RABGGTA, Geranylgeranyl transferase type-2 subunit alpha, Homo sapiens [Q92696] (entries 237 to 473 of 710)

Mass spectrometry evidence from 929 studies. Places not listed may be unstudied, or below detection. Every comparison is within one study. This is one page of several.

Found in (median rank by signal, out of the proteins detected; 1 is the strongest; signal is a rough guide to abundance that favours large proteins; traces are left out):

* bone marrow mesenchymal stromal cells [#2100 of 5800 (1 study)]
* MM6 cells [#2100 of 5900 (1 study)]
* K029A cells [#2200 of 6600 (1 study)]
* KM12C cells [#2300 of 6800 (1 study)]
* patient-derived tumoroids [#2200 of 6600 (1 study)]
* hepatocytes [#1700 of 3800 (6 studies, 1500 to 2800)]
* temporal lobe [#1700 of 3800 (1 study)]
* skeletal muscle myotubes [#1600 of 3400 (2 studies, 1300 to 1900)]
* MOLM-13 cells [#1900 of 4800 (4 studies, 1300 to 2200)]
* U-87 MG cells [#2400 of 7400 (3 studies, 1900 to 3300)]
* SIG-M5 cells [#2100 of 5800 (1 study)]
* glioblastoma cells [#2400 of 7200 (3 studies, 2000 to 2700)]
* A549 cells (Homo sapiens with Influenza B virus) [#2000 of 5300 (1 study)]
* KM12SM cells [#2300 of 6700 (1 study)]
* EA.hy926 cells [#2500 of 7900 (2 studies, 2400 to 2600)]
* LM3 cells [#2000 of 5300 (1 study)]
* SK-MEL-147 cells [#2500 of 8000 (1 study)]
* trigeminal ganglion [#1300 of 2300 (1 study)]
* osteosarcoma cells [#2400 of 7100 (1 study)]
* LNCaP cells [#2300 of 6400 (4 studies, 1600 to 2500)]
* ovarian tumor [#2400 of 7300 (3 studies, 1800 to 2500)]
* activated CD4+ T cells [#1700 of 3400 (1 study)]
* right atrium [#2100 of 5200 (2 studies, 2000 to 2100)]
* Ramos cells [#2300 of 6600 (3 studies, 2000 to 4300)]
* naive T cells [#2100 of 5400 (1 study)]
* oocytes [#1200 of 1900 (1 study)]
* cancer-associated fibroblasts [#2300 of 6700 (2 studies, 1800 to 2800)]
* MDA-MB-231 cells [#2000 of 5000 (28 studies, middle half 1700 to 2400)]
* primary hepatocytes [#2100 of 5400 (2 studies, 1900 to 2300)]
* U-937 cells [#2200 of 6100 (4 studies, 1600 to 3200)]
* BJ fibroblasts [#1400 of 2500 (1 study)]
* cerebral cortex [#2100 of 5500 (5 studies, 1500 to 2400)]
* olfactory bulb [#1600 of 3000 (2 studies, 1200 to 1900)]
* induced regulatory T cells [#1700 of 3500 (1 study)]
* colorectal cancer organoids [#2300 of 6300 (2 studies, 1600 to 3000)]
* head and neck squamous cell carcinoma tumor [#2800 of 9200 (1 study)]
* CD4+CCR6+ T cells [#2000 of 5000 (1 study)]
* aortic smooth muscle cells [#2100 of 5300 (1 study)]
* intestinal organoid monolayers (Homo sapiens with microbial community) [#2300 of 6300 (1 study)]
* Caco-2 cells (Homo sapiens with Severe acute respiratory syndrome coronavirus 2) [#2300 of 6300 (2 studies, 1900 to 2700)]
* induced neurons [#2400 of 6700 (4 studies, 1500 to 3200)]
* left atrium [#2100 of 5300 (1 study)]
* myoblasts [#1700 of 3400 (1 study)]
* left ventricle [#2100 of 5000 (5 studies, 1800 to 3300)]
* U1 cells (Homo sapiens with Human immunodeficiency virus 1) [#2300 of 6400 (1 study)]
* PC-3 cells [#2400 of 6900 (7 studies, 1900 to 3700)]
* pancreatic cancer cells [#2500 of 7000 (2 studies, 1100 to 3800)]
* Hs 578T cells [#2200 of 5500 (1 study)]
* AsPC-1 cells [#2100 of 5300 (2 studies, 1900 to 2400)]
* HCT116 cells [#2200 of 5800 (27 studies, middle half 1600 to 2500)]
* intermediate monocytes [#1900 of 4100 (1 study)]
* synovial fibroblasts [#2300 of 6000 (1 study)]
* SW1990 cells [#2500 of 7000 (1 study)]
* mature monocyte-derived dendritic cells (Homo sapiens with human herpesvirus 2) [#1800 of 3800 (1 study)]
* pancreatic β-like cell spheroids [#1400 of 2400 (1 study)]
* HUVEC-CS cells [#2300 of 5900 (1 study)]
* CaOV3 cells [#2100 of 5000 (1 study)]
* exocrine pancreas parenchyma [#2300 of 5900 (1 study)]
* breast [#2300 of 5900 (3 studies, 1600 to 2500)]
* cortical organoids [#2100 of 4900 (4 studies, 1600 to 3300)]
* bronchoalveolar lavage fluid [#1700 of 3200 (2 studies, 1000 to 2400)]
* monocyte-derived mature dendritic cells (Homo sapiens with Human alphaherpesvirus 2) [#1900 of 3900 (1 study)]
* liver spheroids [#2300 of 5900 (1 study)]
* EOL-1 cells [#2300 of 5900 (1 study)]
* HaCaT cells [#2700 of 8400 (3 studies, 2100 to 2900)]
* motor cortex [#1700 of 3000 (1 study)]
* pancreatic tumor [#2700 of 8200 (2 studies, 2200 to 3300)]
* pancreatic stroma [#2200 of 5300 (1 study)]
* DLD-1 cells [#2500 of 6600 (5 studies, 2200 to 3300)]
* liver [#2100 of 4800 (17 studies, middle half 1600 to 2200)]
* tumor [#2400 of 6200 (1 study)]
* HCT-15 cells [#2200 of 5400 (1 study)]
* trophoblast stem cells [#2200 of 5200 (2 studies)]
* ME-1 cells [#2300 of 5800 (1 study)]
* epidermal keratinocytes [#1800 of 3400 (2 studies, 990 to 2500)]
* pluripotent stem cell-derived neurons [#1900 of 4100 (1 study)]
* left ventricle myocardium [#1600 of 2700 (1 study)]
* THP-1 cells [#2200 of 5000 (16 studies, middle half 1400 to 2500)]
* KM12 cells [#2300 of 5500 (2 studies, 1400 to 3100)]
* RKO cells [#2400 of 5900 (7 studies, 1700 to 3800)]
* iPSC-derived cortical neurons [#2300 of 5500 (2 studies, 1400 to 3100)]
* choroid plexus organoids [#2400 of 6300 (1 study)]
* OVCAR-8 cells [#2400 of 6300 (2 studies, 1600 to 3300)]
* SKM-1 cells [#2400 of 6000 (1 study)]
* IMR-90 cells [#2600 of 7500 (1 study)]
* memory T cells [#2300 of 5500 (1 study)]
* A549-ACE2 cells (Homo sapiens with Severe acute respiratory syndrome coronavirus 2) [#2300 of 5700 (3 studies, 1200 to 2900)]
* ileum [#1800 of 3500 (1 study)]
* B cells [#2200 of 4900 (2 studies, 2000 to 2300)]
* T-REx-293 cells [#2600 of 7100 (2 studies, 1300 to 3900)]
* kidney [#2000 of 4200 (4 studies, 1700 to 2300)]
* SNU-387 cells [#2500 of 6300 (2 studies, 2200 to 2800)]
* HEL cells [#2300 of 5500 (1 study)]
* sensorimotor cortex [#1800 of 3200 (1 study)]
* THP-1 cells (Homo sapiens with Semliki Forest virus) [#2200 of 4900 (1 study)]
* hepatic stellate cells [#2500 of 6400 (1 study)]
* PL-21 cells [#2400 of 5700 (1 study)]
* BxPC-3 cells [#1800 of 3400 (2 studies)]
* lung [#2400 of 5800 (5 studies, 1600 to 3100)]
* myoblasts (Homo sapiens with Zika virus) [#1800 of 3300 (1 study)]
* HFFF-TERT fibroblasts (Homo sapiens with Vaccinia virus) [#2600 of 6900 (2 studies, 2200 to 3000)]
* CD8+ CAR-T cells [#2500 of 6400 (1 study)]
* RPE1 cells [#2200 of 5100 (2 studies, 2100 to 2400)]
* HFFF-TERT fibroblasts [#2600 of 6900 (2 studies, 2200 to 3100)]
* urothelial cells [#2700 of 7500 (1 study)]
* dental pulp stem cells [#2100 of 4400 (1 study)]
* NCI-H929 cells [#2900 of 8500 (1 study)]
* 3D bone model [#1800 of 3300 (1 study)]
* HEL92.1.7 cells [#2400 of 5800 (1 study)]
* 293T cells (Homo sapiens with Severe acute respiratory syndrome coronavirus 2) [#2800 of 7600 (1 study)]
* 293T cells [#2800 of 7600 (1 study)]
* myocardium [#2500 of 6000 (1 study)]
* OECM-1 cells [#2600 of 6700 (1 study)]
* UM-UC-3 cells [#2300 of 5200 (1 study)]
* cardiac fibroblasts [#1800 of 3200 (2 studies, 1600 to 2000)]
* occipital cortex [#2000 of 3800 (1 study)]
* carotid atherosclerotic plaque [#2100 of 4400 (1 study)]
* pancreatic islets [#2200 of 4700 (3 studies, 1800 to 2400)]
* dermal fibroblasts [#2500 of 5700 (6 studies, 1800 to 3000)]
* HEK293T cells [#2500 of 5700 (34 studies, middle half 2200 to 2900)]
* H441 cells [#2900 of 7700 (2 studies, 2700 to 3000)]
* pancreatic duct-like organoids [#2300 of 5000 (2 studies, 1700 to 2900)]
* A549 cells [#2700 of 6700 (20 studies, middle half 2300 to 3100)]
* platelets [#1900 of 3500 (4 studies, 1700 to 2200)]
* BT-20 cells [#2500 of 6000 (2 studies)]
* heart [#2100 of 4200 (1 study)]
* keratinocytes [#2100 of 4200 (3 studies, 2000 to 2200)]
* nasal epithelium ALI culture (Homo sapiens with Severe acute respiratory syndrome coronavirus 2) [#2100 of 4300 (1 study)]
* LS174T cells [#2200 of 4700 (2 studies, 2100 to 2400)]
* KG-1a cells [#2500 of 6000 (1 study)]
* stem cell-derived cardiomyocyte aggregates [#2100 of 4000 (1 study)]
* middle temporal gyrus [#1900 of 3200 (1 study)]
* thyroid gland [#2100 of 4100 (2 studies, 1500 to 2800)]
* NCI-H660 cells [#3200 of 9500 (1 study)]
* HFF-1 cells [#2800 of 7200 (2 studies, 2100 to 3400)]
* leukemic stem/progenitor cells [#2900 of 7800 (1 study)]
* dermal lymphatic endothelial cells [#2200 of 4600 (1 study)]
* frontal cortex [#2100 of 3900 (4 studies, 1600 to 2600)]
* MOLT-4 cells [#2500 of 5600 (2 studies, 2000 to 3000)]
* high-grade glioma [#1900 of 3500 (2 studies, 1100 to 2800)]
* MelJuSo cells [#2700 of 6700 (1 study)]
* urothelial cells (Homo sapiens with BK polyomavirus) [#2900 of 7500 (1 study)]
* NCI-H2030 cells [#2500 of 5600 (2 studies, 2100 to 2900)]
* trophectoderm-like cells [#3100 of 8600 (1 study)]
* breast tumor [#2300 of 4900 (3 studies, 1500 to 2300)]
* A549-ACE2 cells [#2500 of 5700 (3 studies, 1500 to 2900)]
* neurons [#2500 of 5800 (1 study)]
* nasal epithelium ALI culture [#2200 of 4300 (1 study)]
* UT-7 cells [#2600 of 5900 (1 study)]
* cerebellum [#2100 of 3700 (4 studies, 1600 to 2400)]
* ES-2 cells [#2300 of 4800 (1 study)]
* differentiated neural progenitor cells [#2600 of 5900 (1 study)]
* kidney cortex [#2700 of 6200 (1 study)]
* stem cell-derived islets [#2300 of 4700 (1 study)]
* AC16 cells [#2700 of 6500 (2 studies, 1500 to 4000)]
* SKOV3-IP1 cells [#2700 of 6300 (1 study)]
* HFFF-TERT fibroblasts (Homo sapiens with Human betaherpesvirus 5) [#2800 of 7000 (2 studies, 1500 to 4200)]
* K562 cells [#2700 of 6200 (19 studies, middle half 2400 to 3600)]
* OVSAHO cells [#2400 of 5000 (1 study)]
* iPSC-derived midbrain progenitor cells [#2800 of 6700 (1 study)]
* pancreatic tumor epithelium [#1900 of 3200 (1 study)]
* pancreatic cancer cell lines [#2000 of 3500 (1 study)]
* IGROV1 cells [#2500 of 5200 (1 study)]
* fibroblasts [#2900 of 6800 (5 studies, 750 to 5300)]
* glioma stem cells [#3200 of 8500 (2 studies, 2400 to 4100)]
* D283 Med cells [#3400 of 9600 (1 study)]
* double-positive cells [#2700 of 5800 (1 study)]
* A673 cells [#2700 of 5900 (2 studies, 1900 to 3500)]
* Calu-3 cells [#3000 of 7400 (2 studies, 2600 to 3400)]
* MAST109 cells [#3300 of 8700 (1 study)]
* BT-549 cells [#2900 of 7000 (3 studies, 2500 to 3500)]
* T cells [#2200 of 4000 (5 studies, 1300 to 2500)]
* iPSC-derived astrocytes (Homo sapiens with JC polyomavirus) [#3100 of 7600 (1 study)]
* HEK293A cells [#2300 of 4400 (1 study)]
* cerebral organoids [#2900 of 6800 (5 studies, 2400 to 3300)]
* T47D cells [#2600 of 5600 (5 studies, 1900 to 3500)]
* urothelial tumor cells [#2200 of 3700 (1 study)]
* granulosa cells [#2600 of 5200 (2 studies, 2400 to 2700)]
* NCI-H23 cells [#2600 of 5400 (2 studies, 1200 to 4000)]
* PLB-985 cells [#2700 of 5900 (1 study)]
* GAMG cells [#3000 of 7000 (2 studies)]
* differentiated neurons [#2000 of 3200 (1 study)]
* Ishikawa cells [#2600 of 5400 (2 studies, 2200 to 3000)]
* blood neutrophils [#2300 of 4200 (4 studies, 790 to 3000)]
* SW620 cells [#3000 of 6800 (3 studies, 2400 to 3200)]
* stratum corneum [#2100 of 3500 (1 study)]
* NCI-H292 cells [#2800 of 6000 (1 study)]
* embryonic stem cells [#3100 of 7200 (5 studies, 2900 to 4300)]
* adrenal gland [#3000 of 6900 (2 studies, 3000 to 3100)]
* bone marrow mesenchymal progenitor cells [#2100 of 3500 (1 study)]
* OPM-2 cells [#3300 of 8100 (1 study)]
* iPSC-derived endothelial cells [#3000 of 6700 (1 study)]
* UPMD2 cells [#2100 of 3200 (1 study)]
* Tig120 fibroblasts [#2200 of 3500 (1 study)]
* HaCaT cells (Homo sapiens with Human alphaherpesvirus 1) [#2800 of 5800 (1 study)]
* EGI-1 cells [#2800 of 5800 (1 study)]
* mobilized peripheral blood CD34+ cells [#3300 of 8300 (1 study)]
* neuroepithelial stem cells [#2100 of 3200 (1 study)]
* 143B cells [#2500 of 4500 (1 study)]
* JHOC-5 cells [#3100 of 6900 (2 studies, 2300 to 3800)]
* exocrine pancreas [#2800 of 5800 (2 studies, 2300 to 3300)]
* iPSC-derived astrocytes [#3100 of 6900 (2 studies, 2800 to 3300)]
* KM12L4a cells [#2800 of 5600 (1 study)]
* valve interstitial cells [#3200 of 7600 (1 study)]
* NB4 cells [#2600 of 4900 (2 studies, 2300 to 2900)]
* U2OS cells [#3200 of 7500 (8 studies, middle half 2100 to 3500)]
* OKF6/TERT1 cells [#2400 of 4100 (1 study)]
* HMy2.C1R cells [#3300 of 7700 (1 study)]
* skin [#2600 of 4700 (5 studies, 1900 to 3600)]
* Huh7 cells [#3200 of 7500 (8 studies, middle half 2200 to 3400)]
* KG-1 cells [#2900 of 6000 (1 study)]
* bone marrow stromal stem cells [#2300 of 3700 (1 study)]
* Merkel cell carcinoma xenograft tumor (Homo sapiens with Mus musculus) [#3900 of 11000 (1 study)]
* RS4;11 cells [#2900 of 5800 (1 study)]
* colon cancer cells [#2900 of 6100 (1 study)]
* 92-1 cells [#2000 of 2900 (1 study)]
* subcutaneous adipose tissue [#2600 of 4800 (2 studies, 1400 to 3900)]
* H4 cells [#2700 of 5100 (1 study)]
* telencephalic organoids [#2900 of 5900 (1 study)]
* QH cells [#2200 of 3500 (1 study)]
* brown adipocytes [#2100 of 3100 (1 study)]
* CD4+ T cells [#3300 of 7700 (2 studies, 1900 to 4800)]
* liver metastasis [#3200 of 7000 (1 study)]
* NCI-H1975 cells [#2800 of 5500 (2 studies, 2100 to 3500)]
* DKFZ-BT66 cells [#2900 of 5700 (1 study)]
* SET-2 cells [#2900 of 5900 (1 study)]
* DAOY cells [#2900 of 5900 (2 studies, 2200 to 3600)]
* KCNR cells [#3600 of 8700 (1 study)]
* MM.1S cells [#2900 of 5900 (7 studies, 700 to 4300)]
* HFF-1 cells (Homo sapiens with Human betaherpesvirus 5) [#2700 of 5100 (1 study)]
* CD34+ hematopoietic stem/progenitor cells [#3200 of 7000 (1 study)]
* MKL-1 cells (Homo sapiens with Merkel cell polyomavirus) [#2400 of 3900 (1 study)]
* SK-N-BE(2) cells [#3100 of 6600 (2 studies, 2800 to 3500)]
* prostate cancer organoids [#3300 of 7100 (1 study)]
* hepatocyte spheroids [#2300 of 3700 (1 study)]
* cardiac organoids [#3100 of 6600 (1 study)]
* Ewing sarcoma cells [#3300 of 7300 (1 study)]